Title: Caenorhabditis elegans rbm-5 (RNA Binding Motif protein homolog)

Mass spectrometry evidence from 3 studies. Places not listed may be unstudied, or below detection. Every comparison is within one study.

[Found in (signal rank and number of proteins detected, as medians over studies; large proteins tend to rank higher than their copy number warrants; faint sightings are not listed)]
• young adult  rank 1400 of 5400 (1 study)
• whole animal  rank 2400 of 6000 (1 study)

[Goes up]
• UV-B (60 mJ/cm2, 6 h) vs mock treatment [whole L1 larvae of Caenorhabditis elegans (wild type N2)]: 1.7x (n=5)
• UV-B (60 mJ/cm2, 6 h) vs mock treatment [whole L1 larvae of Caenorhabditis elegans lin-52(n771) mutants]: 1.5x (n=5)